Title: Glycine max LOC100817348 (Chlorophyll a-b binding protein, chloroplastic)

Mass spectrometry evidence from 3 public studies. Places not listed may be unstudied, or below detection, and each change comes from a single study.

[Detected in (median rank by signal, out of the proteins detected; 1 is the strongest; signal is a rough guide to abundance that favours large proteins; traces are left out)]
• leaf [no. 280 of 1900 (3 studies, 110 to 360)]
• leaf (Glycine max with Tetranychus urticae) [no. 430 of 840 (1 study)]

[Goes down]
• Tetranychus urticae infestation (21 days) vs not infested — leaves of soybean plants (Glycine max) — 2.7× (n=3)